== Arabidopsis thaliana Probable 3-hydroxyisobutyryl-CoA hydrolase 3 (At2g30660) ==

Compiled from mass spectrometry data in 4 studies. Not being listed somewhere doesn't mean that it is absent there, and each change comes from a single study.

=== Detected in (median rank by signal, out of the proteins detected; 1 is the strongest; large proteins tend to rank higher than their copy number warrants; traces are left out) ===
* shoot: rank 3000 of 6100 (2 studies, 1800 to 4300)
* whole plant: rank 5600 of 10000 (1 study)

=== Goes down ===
* 90 min twilight vs 0 min twilight in wild type, in rosettes of Arabidopsis thaliana Col-0 plants grown in 12 h light/12 h dark: 1.7x (n=4)